== Sex hormone-binding globulin (SHBG) in Macaca mulatta ==

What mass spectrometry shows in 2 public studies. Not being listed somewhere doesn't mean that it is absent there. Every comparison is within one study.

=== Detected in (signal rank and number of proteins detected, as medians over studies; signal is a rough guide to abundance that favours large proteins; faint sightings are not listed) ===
  femoral vein — rank 1200 of 3300 (1 study)
  aortic arch — rank 1800 of 4800 (1 study)
  heart — rank 1600 of 3300 (1 study)
  kidney — rank 2500 of 5900 (1 study)
  carotid artery — rank 2400 of 4500 (1 study)
  adrenal gland — rank 3400 of 7100 (1 study)
  pituitary gland — rank 3600 of 7200 (1 study)

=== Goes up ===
  elderly (23-27 years) vs young adult (7-8 years) — aortic arch of female rhesus macaques — 2.9-fold (n=4)

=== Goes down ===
  gestation day 135 vs day 85 — albumin-depleted amniotic fluid from pregnant rhesus macaques — 1.4-fold (n=7)